## SERPINA10 SERPINA10 protein in Bos taurus

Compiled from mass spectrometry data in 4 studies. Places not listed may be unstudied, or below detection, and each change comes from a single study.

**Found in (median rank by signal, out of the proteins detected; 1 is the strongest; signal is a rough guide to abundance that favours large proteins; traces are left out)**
blood plasma	#100 of 220 (2 studies, 97 to 110)
testis	#2900 of 4400 (1 study)

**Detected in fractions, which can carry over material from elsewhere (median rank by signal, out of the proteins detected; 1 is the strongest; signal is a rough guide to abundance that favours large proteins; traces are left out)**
blood serum, filter-retained particles	#140 of 1100 (1 study)